Title: dTDP-glucose

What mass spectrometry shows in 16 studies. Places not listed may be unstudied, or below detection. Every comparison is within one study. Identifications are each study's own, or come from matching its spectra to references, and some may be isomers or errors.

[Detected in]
* liver (Mus musculus)	4 studies
* larva (Danio rerio)	1 study
* pancreas (Homo sapiens)	1 study
* HOG cells (Homo sapiens)	1 study
* neutrophils (Homo sapiens)	1 study
* HEK293 cells (Homo sapiens)	1 study
* IMR-90 cells (Homo sapiens)	1 study
* lymphoblastoid cell lines (Homo sapiens)	1 study
* kidney cortex (Mus musculus)	1 study
* kidney (Mus musculus)	1 study
* brain (Mus musculus)	1 study
* cultured cells (Porphyromonas gingivalis)	1 study
* liver (Rattus norvegicus)	1 study
* cerebral cortex (Rattus norvegicus)	1 study

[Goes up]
* human HOG oligodendroglioma cells expressing IDH1 R132H | BAY 2402234 vs DMSO, in IDH1 R132H cells | 4.1-fold (n=8)
* liver of adult male and female C57BL/6J mice | high-fat diet with 1.5% BHA vs high-fat diet alone | 2.2-fold (n=14)

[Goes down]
* Staphylococcus aureus UAMS-1 cells grown in TSB with 14 mM glucose | codY mutant vs wild type, 6 h | 1.7-fold (n=3)
* human HOG oligodendroglioma cells expressing IDH1 R132H vs human HOG oligodendroglioma cells expressing empty vector | IDH1 R132H vs empty vector, both with DMSO | 3.6-fold (n=8)
* whole 7-day-old zebrafish larvae | ndufs2-/- vs wild type | 2-fold (n=3)